KCNN1 Small conductance calcium-activated potassium channel protein 1 in Homo sapiens

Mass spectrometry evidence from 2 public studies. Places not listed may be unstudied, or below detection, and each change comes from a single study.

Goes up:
* Ngn2-induced neurons (18 days) vs hiPSCs — human hiPSC-derived Ngn2-induced neurons vs human hiPSCs — 14-fold (n=2)
* day 1 vs day 0 of neuronal differentiation — H9 human embryonic stem cells differentiating into induced neurons by NGN2 induction — 1.4-fold (n=2)
* day 2 vs day 0 of neuronal differentiation — H9 human embryonic stem cells differentiating into induced neurons by NGN2 induction — 1.6-fold (n=2)
* day 4 vs day 0 of neuronal differentiation — H9 human embryonic stem cells differentiating into induced neurons by NGN2 induction — 2.1-fold (n=2)
* day 6 vs day 0 of neuronal differentiation — H9 human embryonic stem cells differentiating into induced neurons by NGN2 induction — 2.6-fold (n=2); this study has 3 more such comparisons